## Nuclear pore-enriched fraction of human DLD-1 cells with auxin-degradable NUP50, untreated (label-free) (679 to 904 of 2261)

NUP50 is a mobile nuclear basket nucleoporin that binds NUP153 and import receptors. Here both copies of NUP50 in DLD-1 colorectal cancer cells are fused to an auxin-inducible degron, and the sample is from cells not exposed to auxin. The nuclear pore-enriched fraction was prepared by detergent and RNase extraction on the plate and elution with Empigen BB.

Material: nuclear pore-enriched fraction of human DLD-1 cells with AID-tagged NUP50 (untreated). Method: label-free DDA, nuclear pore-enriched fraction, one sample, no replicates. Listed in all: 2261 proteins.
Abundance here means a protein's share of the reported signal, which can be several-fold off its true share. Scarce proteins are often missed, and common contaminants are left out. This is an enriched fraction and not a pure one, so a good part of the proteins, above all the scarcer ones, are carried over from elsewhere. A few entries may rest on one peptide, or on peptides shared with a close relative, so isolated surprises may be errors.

{"gene": "PHIP", "protein": "PH-interacting protein", "share (ppm)": 130}
{"gene": "BAZ1B", "protein": "Tyrosine-protein kinase BAZ1B", "share (ppm)": 130}
{"gene": "NMT1", "protein": "Glycylpeptide N-tetradecanoyltransferase 1", "share (ppm)": 130}
{"gene": "SH3D19", "protein": "SH3 domain-containing protein 19", "share (ppm)": 130}
{"gene": "CARMIL1", "protein": "F-actin-uncapping protein LRRC16A", "share (ppm)": 130}
{"gene": "YARS2", "protein": "Tyrosine--tRNA ligase, mitochondrial", "share (ppm)": 130}
{"gene": "EXOSC1", "protein": "Exosome complex component CSL4", "share (ppm)": 130}
{"gene": "CEP170B", "protein": "Centrosomal protein of 170 kDa protein B", "share (ppm)": 130}
{"gene": "KRI1", "protein": "Protein KRI1 homolog", "share (ppm)": 130}
{"gene": "SMARCB1", "protein": "SWI/SNF-related matrix-associated actin-dependent regulator of chromatin subfamily B member 1", "share (ppm)": 130}
{"gene": "RRP1B", "protein": "Ribosomal RNA processing protein 1 homolog B", "share (ppm)": 130}
{"gene": "MTHFD2", "protein": "Bifunctional methylenetetrahydrofolate dehydrogenase/cyclohydrolase, mitochondrial", "share (ppm)": 130}
{"gene": "CD2BP2", "protein": "CD2 antigen cytoplasmic tail-binding protein 2", "share (ppm)": 130}
{"gene": "SPECC1L", "protein": "Cytospin-A", "share (ppm)": 130}
{"gene": "PPIH", "protein": "Peptidyl-prolyl cis-trans isomerase H", "share (ppm)": 130}
{"gene": "MYBBP1A", "protein": "Myb-binding protein 1A", "share (ppm)": 130}
{"gene": "LASP1", "protein": "LIM and SH3 domain protein 1", "share (ppm)": 130}
{"gene": "AQR", "protein": "RNA helicase aquarius", "share (ppm)": 130}
{"gene": "FRG1", "protein": "Protein FRG1", "share (ppm)": 120}
{"gene": "PTPN13", "protein": "Tyrosine-protein phosphatase non-receptor type 13", "share (ppm)": 120}
{"gene": "RAN", "protein": "GTP-binding nuclear protein Ran", "share (ppm)": 120}
{"gene": "FARSA", "protein": "Phenylalanine--tRNA ligase alpha subunit", "share (ppm)": 120}
{"gene": "MAD1L1", "protein": "Mitotic spindle assembly checkpoint protein MAD1", "share (ppm)": 120}
{"gene": "RPL5", "protein": "Large ribosomal subunit protein uL18", "share (ppm)": 120}
{"gene": "WIZ", "protein": "Protein Wiz", "share (ppm)": 120}
{"gene": "PTBP3", "protein": "Polypyrimidine tract-binding protein 3", "share (ppm)": 120}
{"gene": "SNU13", "protein": "NHP2-like protein 1", "share (ppm)": 120}
{"gene": "PLEKHA5", "protein": "Pleckstrin homology domain-containing family A member 5", "share (ppm)": 120}
{"gene": "ORC2", "protein": "Origin recognition complex subunit 2", "share (ppm)": 120}
{"gene": "RSBN1", "protein": "Lysine-specific demethylase 9", "share (ppm)": 120}
{"gene": "PLEKHA7", "protein": "Pleckstrin homology domain-containing family A member 7", "share (ppm)": 120}
{"gene": "EZH2", "protein": "Histone-lysine N-methyltransferase EZH2", "share (ppm)": 120}
{"gene": "TUBA4A", "protein": "Tubulin alpha-4A chain", "share (ppm)": 120}
{"gene": "GRWD1", "protein": "Glutamate-rich WD repeat-containing protein 1", "share (ppm)": 120}
{"gene": "ANAPC1", "protein": "Anaphase-promoting complex subunit 1", "share (ppm)": 120}
{"gene": "WAC", "protein": "WW domain-containing adapter protein with coiled-coil", "share (ppm)": 120}
{"gene": "MPG", "protein": "DNA-3-methyladenine glycosylase", "share (ppm)": 120}
{"gene": "RUNX2", "protein": "Runt-related transcription factor 2", "share (ppm)": 120}
{"gene": "TNC", "protein": "Tenascin", "share (ppm)": 120}
{"gene": "MED13", "protein": "Mediator of RNA polymerase II transcription subunit 13", "share (ppm)": 120}
{"gene": "EPB41L2", "protein": "Band 4.1-like protein 2", "share (ppm)": 120}
{"gene": "MIOS", "protein": "GATOR2 complex protein MIOS", "share (ppm)": 120}
{"gene": "SUMO1", "protein": "Small ubiquitin-related modifier 1", "share (ppm)": 120}
{"gene": "GTF2I", "protein": "General transcription factor II-I", "share (ppm)": 120}
{"gene": "NEBL", "protein": "Nebulette", "share (ppm)": 120}
{"gene": "PLEKHA6", "protein": "Pleckstrin homology domain-containing family A member 6", "share (ppm)": 120}
{"gene": "RPL10A", "protein": "Large ribosomal subunit protein uL1", "share (ppm)": 120}
{"gene": "RPN1", "protein": "Dolichyl-diphosphooligosaccharide--protein glycosyltransferase subunit 1", "share (ppm)": 120}
{"gene": "RACGAP1", "protein": "Rac GTPase-activating protein 1", "share (ppm)": 120}
{"gene": "MED23", "protein": "Mediator of RNA polymerase II transcription subunit 23", "share (ppm)": 120}
{"gene": "DDX24", "protein": "ATP-dependent RNA helicase DDX24", "share (ppm)": 120}
{"gene": "CAPRIN1", "protein": "Caprin-1", "share (ppm)": 110}
{"gene": "RRP8", "protein": "Ribosomal RNA-processing protein 8", "share (ppm)": 110}
{"gene": "CBX1", "protein": "Chromobox protein homolog 1", "share (ppm)": 110}
{"gene": "FAM169A", "protein": "Soluble lamin-associated protein of 75 kDa", "share (ppm)": 110}
{"gene": "KARS1", "protein": "Lysine--tRNA ligase", "share (ppm)": 110}
{"gene": "RPS8", "protein": "Small ribosomal subunit protein eS8", "share (ppm)": 110}
{"gene": "PQBP1", "protein": "Polyglutamine-binding protein 1", "share (ppm)": 110}
{"gene": "MTA1", "protein": "Metastasis-associated protein MTA1", "share (ppm)": 110}
{"gene": "TFCP2", "protein": "Alpha-globin transcription factor CP2", "share (ppm)": 110}
{"gene": "PWP1", "protein": "Periodic tryptophan protein 1 homolog", "share (ppm)": 110}
{"gene": "RPL24", "protein": "Large ribosomal subunit protein eL24", "share (ppm)": 110}
{"gene": "ATXN2L", "protein": "Ataxin-2-like protein", "share (ppm)": 110}
{"gene": "TRMT1L", "protein": "tRNA (guanine(27)-N(2))-dimethyltransferase", "share (ppm)": 110}
{"gene": "TXLNG", "protein": "Gamma-taxilin", "share (ppm)": 110}
{"gene": "ZNF687", "protein": "Zinc finger protein 687", "share (ppm)": 110}
{"gene": "CRAT", "protein": "Carnitine O-acetyltransferase", "share (ppm)": 110}
{"gene": "KIF5B", "protein": "Kinesin-1 heavy chain", "share (ppm)": 110}
{"gene": "ZC3HAV1", "protein": "Zinc finger CCCH-type antiviral protein 1", "share (ppm)": 110}
{"gene": "ARHGAP17", "protein": "Rho GTPase-activating protein 17", "share (ppm)": 110}
{"gene": "STAG1", "protein": "Cohesin subunit SA-1", "share (ppm)": 110}
{"gene": "ERCC2", "protein": "General transcription and DNA repair factor IIH helicase subunit XPD", "share (ppm)": 110}
{"gene": "PPP1R12C", "protein": "Protein phosphatase 1 regulatory subunit 12C", "share (ppm)": 110}
{"gene": "POLR1C", "protein": "DNA-directed RNA polymerases I and III subunit RPAC1", "share (ppm)": 110}
{"gene": "EXOSC8", "protein": "Exosome complex component RRP43", "share (ppm)": 110}
{"gene": "PARD3", "protein": "Partitioning defective 3 homolog", "share (ppm)": 110}
{"gene": "SMNDC1", "protein": "Survival of motor neuron-related-splicing factor 30", "share (ppm)": 110}
{"gene": "ANK3", "protein": "Ankyrin-3", "share (ppm)": 110}
{"gene": "EXOSC4", "protein": "Exosome complex component RRP41", "share (ppm)": 110}
{"gene": "PALS1", "protein": "Protein PALS1", "share (ppm)": 110}
{"gene": "WIPF2", "protein": "WAS/WASL-interacting protein family member 2", "share (ppm)": 110}
{"gene": "NFRKB", "protein": "Nuclear factor related to kappa-B-binding protein", "share (ppm)": 110}
{"gene": "MATR3", "protein": "Matrin-3", "share (ppm)": 110}
{"gene": "NHSL1", "protein": "NHS-like protein 1", "share (ppm)": 110}
{"gene": "TCF20", "protein": "Transcription factor 20", "share (ppm)": 110}
{"gene": "HNRNPDL", "protein": "Heterogeneous nuclear ribonucleoprotein D-like", "share (ppm)": 110}
{"gene": "EXOSC2", "protein": "Exosome complex component RRP4", "share (ppm)": 110}
{"gene": "KPNB1", "protein": "Importin subunit beta-1", "share (ppm)": 110}
{"gene": "BRAP", "protein": "BRCA1-associated protein", "share (ppm)": 110}
{"gene": "NSMCE4A", "protein": "Non-structural maintenance of chromosomes element 4 homolog A", "share (ppm)": 110}
{"gene": "THYN1", "protein": "Thymocyte nuclear protein 1", "share (ppm)": 110}
{"gene": "COIL", "protein": "Coilin", "share (ppm)": 110}
{"gene": "TLK2", "protein": "Serine/threonine-protein kinase tousled-like 2", "share (ppm)": 100}
{"gene": "FTSJ3", "protein": "pre-rRNA 2'-O-ribose RNA methyltransferase FTSJ3", "share (ppm)": 100}
{"gene": "CFL1", "protein": "Cofilin-1", "share (ppm)": 100}
{"gene": "CXXC1", "protein": "CXXC-type zinc finger protein 1", "share (ppm)": 100}
{"gene": "PAK4", "protein": "Serine/threonine-protein kinase PAK 4", "share (ppm)": 100}
{"gene": "LUC7L2", "protein": "Putative RNA-binding protein Luc7-like 2", "share (ppm)": 100}
{"gene": "MARK2", "protein": "Serine/threonine-protein kinase MARK2", "share (ppm)": 100}
{"gene": "SUV39H2", "protein": "Histone-lysine N-methyltransferase SUV39H2", "share (ppm)": 100}
{"gene": "NHERF2", "protein": "Na(+)/H(+) exchange regulatory cofactor NHE-RF2", "share (ppm)": 100}
{"gene": "ZNF326", "protein": "DBIRD complex subunit ZNF326", "share (ppm)": 100}
{"gene": "TAOK1", "protein": "Serine/threonine-protein kinase TAO1", "share (ppm)": 100}
{"gene": "EHMT1", "protein": "Histone-lysine N-methyltransferase EHMT1", "share (ppm)": 100}
{"gene": "PPP1R8", "protein": "Nuclear inhibitor of protein phosphatase 1", "share (ppm)": 100}
{"gene": "EPB41L1", "protein": "Band 4.1-like protein 1", "share (ppm)": 100}
{"gene": "NFIA", "protein": "Nuclear factor 1 A-type", "share (ppm)": 100}
{"gene": "DDB2", "protein": "DNA damage-binding protein 2", "share (ppm)": 100}
{"gene": "MPP7", "protein": "MAGUK p55 subfamily member 7", "share (ppm)": 100}
{"gene": "ITPRID2", "protein": "Protein ITPRID2", "share (ppm)": 100}
{"gene": "H1-5", "protein": "Histone H1.5", "share (ppm)": 100}
{"gene": "PLCB3", "protein": "1-phosphatidylinositol 4,5-bisphosphate phosphodiesterase beta-3", "share (ppm)": 100}
{"gene": "CDC27", "protein": "Cell division cycle protein 27 homolog", "share (ppm)": 99}
{"gene": "EIF2AK2", "protein": "Interferon-induced, double-stranded RNA-activated protein kinase", "share (ppm)": 99}
{"gene": "GAR1", "protein": "H/ACA ribonucleoprotein complex subunit 1", "share (ppm)": 99}
{"gene": "DDX3Y", "protein": "ATP-dependent RNA helicase DDX3Y", "share (ppm)": 99}
{"gene": "DOCK9", "protein": "Dedicator of cytokinesis protein 9", "share (ppm)": 98}
{"gene": "EDF1", "protein": "Endothelial differentiation-related factor 1", "share (ppm)": 98}
{"gene": "BRD3", "protein": "Bromodomain-containing protein 3", "share (ppm)": 97}
{"gene": "CENPB", "protein": "Major centromere autoantigen B", "share (ppm)": 97}
{"gene": "IMMT", "protein": "MICOS complex subunit MIC60", "share (ppm)": 97}
{"gene": "RPL23", "protein": "Large ribosomal subunit protein uL14", "share (ppm)": 97}
{"gene": "DHX57", "protein": "Putative ATP-dependent RNA helicase DHX57", "share (ppm)": 96}
{"gene": "GNL3", "protein": "Guanine nucleotide-binding protein-like 3", "share (ppm)": 96}
{"gene": "ELAVL1", "protein": "ELAV-like protein 1", "share (ppm)": 96}
{"gene": "PRDX2", "protein": "Peroxiredoxin-2", "share (ppm)": 95}
{"gene": "MBD2", "protein": "Methyl-CpG-binding domain protein 2", "share (ppm)": 94}
{"gene": "RNF2", "protein": "E3 ubiquitin-protein ligase RING2", "share (ppm)": 94}
{"gene": "EIF3A", "protein": "Eukaryotic translation initiation factor 3 subunit A", "share (ppm)": 94}
{"gene": "CROCC", "protein": "Rootletin", "share (ppm)": 94}
{"gene": "NELFE", "protein": "Negative elongation factor E", "share (ppm)": 94}
{"gene": "SRSF10", "protein": "Serine/arginine-rich splicing factor 10", "share (ppm)": 93}
{"gene": "MIDEAS", "protein": "Mitotic deacetylase-associated SANT domain protein", "share (ppm)": 92}
{"gene": "ARHGAP32", "protein": "Rho GTPase-activating protein 32", "share (ppm)": 92}
{"gene": "SKIC8", "protein": "Superkiller complex protein 8", "share (ppm)": 92}
{"gene": "SHMT2", "protein": "Serine hydroxymethyltransferase, mitochondrial", "share (ppm)": 92}
{"gene": "SHROOM3", "protein": "Protein Shroom3", "share (ppm)": 92}
{"gene": "MVP", "protein": "Major vault protein", "share (ppm)": 91}
{"gene": "SRSF9", "protein": "Serine/arginine-rich splicing factor 9", "share (ppm)": 91}
{"gene": "DYRK1A", "protein": "Dual specificity tyrosine-phosphorylation-regulated kinase 1A", "share (ppm)": 90}
{"gene": "CHAF1A", "protein": "Chromatin assembly factor 1 subunit A", "share (ppm)": 90}
{"gene": "DCAF13", "protein": "DDB1- and CUL4-associated factor 13", "share (ppm)": 90}
{"gene": "PDIA5", "protein": "Protein disulfide-isomerase A5", "share (ppm)": 89}
{"gene": "PPIL1", "protein": "Peptidyl-prolyl cis-trans isomerase-like 1", "share (ppm)": 89}
{"gene": "DNAJA1", "protein": "DnaJ homolog subfamily A member 1", "share (ppm)": 88}
{"gene": "CBX4", "protein": "E3 SUMO-protein ligase CBX4", "share (ppm)": 87}
{"gene": "ACAA1", "protein": "3-ketoacyl-CoA thiolase, peroxisomal", "share (ppm)": 87}
{"gene": "TUBB6", "protein": "Tubulin beta-6 chain", "share (ppm)": 87}
{"gene": "SQSTM1", "protein": "Sequestosome-1", "share (ppm)": 87}
{"gene": "CSTF2T", "protein": "Cleavage stimulation factor subunit 2 tau variant", "share (ppm)": 86}
{"gene": "FAM120A", "protein": "Constitutive coactivator of PPAR-gamma-like protein 1", "share (ppm)": 86}
{"gene": "EXOSC5", "protein": "Exosome complex component RRP46", "share (ppm)": 86}
{"gene": "CDCP1", "protein": "CUB domain-containing protein 1", "share (ppm)": 86}
{"gene": "SMC2", "protein": "Structural maintenance of chromosomes protein 2", "share (ppm)": 86}
{"gene": "ZC3H18", "protein": "Zinc finger CCCH domain-containing protein 18", "share (ppm)": 86}
{"gene": "ISOC1", "protein": "Isochorismatase domain-containing protein 1", "share (ppm)": 86}
{"gene": "SNRPD2", "protein": "Small nuclear ribonucleoprotein Sm D2", "share (ppm)": 86}
{"gene": "EPCAM", "protein": "Epithelial cell adhesion molecule", "share (ppm)": 85}
{"gene": "ZCCHC9", "protein": "Zinc finger CCHC domain-containing protein 9", "share (ppm)": 85}
{"gene": "BOD1L1", "protein": "Biorientation of chromosomes in cell division protein 1-like 1", "share (ppm)": 85}
{"gene": "YTHDF3", "protein": "YTH domain-containing family protein 3", "share (ppm)": 84}
{"gene": "CRYBG2", "protein": "Beta/gamma crystallin domain-containing protein 2", "share (ppm)": 84}
{"gene": "FARP1", "protein": "FERM, ARHGEF and pleckstrin domain-containing protein 1", "share (ppm)": 84}
{"gene": "ERH", "protein": "Enhancer of rudimentary homolog", "share (ppm)": 84}
{"gene": "VPS72", "protein": "Vacuolar protein sorting-associated protein 72 homolog", "share (ppm)": 84}
{"gene": "ACTR5", "protein": "Actin-related protein 5", "share (ppm)": 84}
{"gene": "CUSTOS", "protein": "Protein CUSTOS", "share (ppm)": 84}
{"gene": "TENT4B", "protein": "Terminal nucleotidyltransferase 4B", "share (ppm)": 84}
{"gene": "GLYR1", "protein": "Cytokine-like nuclear factor N-PAC", "share (ppm)": 83}
{"gene": "FAM98A", "protein": "Protein FAM98A", "share (ppm)": 83}
{"gene": "BRIX1", "protein": "Ribosome biogenesis protein BRX1 homolog", "share (ppm)": 83}
{"gene": "EEF1A2", "protein": "Elongation factor 1-alpha 2", "share (ppm)": 83}
{"gene": "ABCE1", "protein": "ATP-binding cassette sub-family E member 1", "share (ppm)": 83}
{"gene": "SMC4", "protein": "Structural maintenance of chromosomes protein 4", "share (ppm)": 82}
{"gene": "ACLY", "protein": "ATP-citrate synthase", "share (ppm)": 82}
{"gene": "DDX50", "protein": "ATP-dependent RNA helicase DDX50", "share (ppm)": 82}
{"gene": "METAP2", "protein": "Methionine aminopeptidase 2", "share (ppm)": 82}
{"gene": "EIF2S1", "protein": "Eukaryotic translation initiation factor 2 subunit 1", "share (ppm)": 81}
{"gene": "KLHDC4", "protein": "Kelch domain-containing protein 4", "share (ppm)": 81}
{"gene": "SNRNP27", "protein": "U4/U6.U5 small nuclear ribonucleoprotein 27 kDa protein", "share (ppm)": 81}
{"gene": "MDC1", "protein": "Mediator of DNA damage checkpoint protein 1", "share (ppm)": 81}
{"gene": "TAF10", "protein": "Transcription initiation factor TFIID subunit 10", "share (ppm)": 81}
{"gene": "NUDT21", "protein": "Cleavage and polyadenylation specificity factor subunit 5", "share (ppm)": 80}
{"gene": "SLC2A1", "protein": "Solute carrier family 2, facilitated glucose transporter member 1", "share (ppm)": 80}
{"gene": "FNBP4", "protein": "Formin-binding protein 4", "share (ppm)": 80}
{"gene": "CHD3", "protein": "Chromodomain-helicase-DNA-binding protein 3", "share (ppm)": 80}
{"gene": "MYO5B", "protein": "Unconventional myosin-Vb", "share (ppm)": 80}
{"gene": "TLK1", "protein": "Serine/threonine-protein kinase tousled-like 1", "share (ppm)": 78}
{"gene": "RPS7", "protein": "Small ribosomal subunit protein eS7", "share (ppm)": 78}
{"gene": "RYBP", "protein": "RING1 and YY1-binding protein", "share (ppm)": 77}
{"gene": "EHMT2", "protein": "Histone-lysine N-methyltransferase EHMT2", "share (ppm)": 77}
{"gene": "MEAF6", "protein": "Chromatin modification-related protein MEAF6", "share (ppm)": 77}
{"gene": "WASF2", "protein": "Actin-binding protein WASF2", "share (ppm)": 76}
{"gene": "NARS1", "protein": "Asparagine--tRNA ligase, cytoplasmic", "share (ppm)": 76}
{"gene": "AAK1", "protein": "AP2-associated protein kinase 1", "share (ppm)": 75}
{"gene": "KDM5A", "protein": "Lysine-specific demethylase 5A", "share (ppm)": 75}
{"gene": "C2CD5", "protein": "C2 domain-containing protein 5", "share (ppm)": 75}
{"gene": "MEN1", "protein": "Menin", "share (ppm)": 74}
{"gene": "ACTR1A", "protein": "Alpha-centractin", "share (ppm)": 74}
{"gene": "RPL12", "protein": "Large ribosomal subunit protein uL11", "share (ppm)": 74}
{"gene": "HSPE1", "protein": "10 kDa heat shock protein, mitochondrial", "share (ppm)": 74}
{"gene": "ACAT1", "protein": "Acetyl-CoA acetyltransferase, mitochondrial", "share (ppm)": 74}
{"gene": "NSD2", "protein": "Histone-lysine N-methyltransferase NSD2", "share (ppm)": 74}
{"gene": "PTPRK", "protein": "Receptor-type tyrosine-protein phosphatase kappa", "share (ppm)": 74}
{"gene": "MOGS", "protein": "Mannosyl-oligosaccharide glucosidase", "share (ppm)": 74}
{"gene": "SPEN", "protein": "Msx2-interacting protein", "share (ppm)": 74}
{"gene": "SLAIN2", "protein": "SLAIN motif-containing protein 2", "share (ppm)": 74}
{"gene": "HIP1R", "protein": "Huntingtin-interacting protein 1-related protein", "share (ppm)": 73}
{"gene": "PHGDH", "protein": "D-3-phosphoglycerate dehydrogenase", "share (ppm)": 73}
{"gene": "SNRPA1", "protein": "U2 small nuclear ribonucleoprotein A'", "share (ppm)": 73}
{"gene": "CHID1", "protein": "Chitinase domain-containing protein 1", "share (ppm)": 73}
{"gene": "CSNK1G3", "protein": "Casein kinase I isoform gamma-3", "share (ppm)": 72}
{"gene": "CLU", "protein": "Clusterin", "share (ppm)": 72}
{"gene": "RPS19", "protein": "Small ribosomal subunit protein eS19", "share (ppm)": 72}
{"gene": "HMGN1", "protein": "Non-histone chromosomal protein HMG-14", "share (ppm)": 71}
{"gene": "BCL7C", "protein": "B-cell CLL/lymphoma 7 protein family member C", "share (ppm)": 71}
{"gene": "PAXBP1", "protein": "PAX3- and PAX7-binding protein 1", "share (ppm)": 71}
{"gene": "DECR1", "protein": "2,4-dienoyl-CoA reductase [(3E)-enoyl-CoA-producing], mitochondrial", "share (ppm)": 71}
{"gene": "NOP14", "protein": "Nucleolar protein 14", "share (ppm)": 71}
{"gene": "NOS1AP", "protein": "Carboxyl-terminal PDZ ligand of neuronal nitric oxide synthase protein", "share (ppm)": 71}
{"gene": "TXLNA", "protein": "Alpha-taxilin", "share (ppm)": 71}
{"gene": "MED29", "protein": "Mediator of RNA polymerase II transcription subunit 29", "share (ppm)": 71}
{"gene": "SRPRA", "protein": "Signal recognition particle receptor subunit alpha", "share (ppm)": 71}
{"gene": "SPATS2L", "protein": "SPATS2-like protein", "share (ppm)": 71}
{"gene": "CMTR1", "protein": "Cap-specific mRNA (nucleoside-2'-O-)-methyltransferase 1", "share (ppm)": 70}
{"gene": "YBX1", "protein": "Y-box-binding protein 1", "share (ppm)": 70}